NdufAF4 NADH dehydrogenase [ubiquinone] 1 alpha subcomplex assembly factor 4, Drosophila melanogaster

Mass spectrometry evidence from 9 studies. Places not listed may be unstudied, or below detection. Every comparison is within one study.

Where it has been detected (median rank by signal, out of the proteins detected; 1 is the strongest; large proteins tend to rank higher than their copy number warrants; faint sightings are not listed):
testis	rank 1500 of 5700 (1 study)
flight muscle	rank 1000 of 2200 (1 study)
whole body	rank 1600 of 4900 (2 studies, 1200 to 2000)
head	rank 2100 of 5300 (3 studies, 2000 to 2800)
larva	rank 2400 of 5100 (2 studies, 1800 to 3000)
prepupa	rank 3600 of 6900 (1 study)

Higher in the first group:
dissected guts of adult female Drosophila melanogaster; P. entomophila infection (16 h) vs uninfected: 2-fold (n=5)